Danio rerio tln2a, Talin-2a

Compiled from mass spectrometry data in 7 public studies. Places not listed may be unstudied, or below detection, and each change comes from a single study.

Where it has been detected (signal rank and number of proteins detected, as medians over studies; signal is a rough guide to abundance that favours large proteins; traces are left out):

* ventricle; #380 of 5000 (1 study)
* atrium; #450 of 5300 (1 study)
* larval trunk; #940 of 5700 (1 study)
* heart; #520 of 1200 (1 study)
* embryo; #1600 of 5700 (2 studies, 880 to 2300)
* PAC2 cells; #2200 of 6400 (1 study)

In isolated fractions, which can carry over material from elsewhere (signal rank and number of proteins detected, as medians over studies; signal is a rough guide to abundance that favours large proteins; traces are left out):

* heart ventricle, half-decellularized extracellular matrix; #100 of 370 (1 study)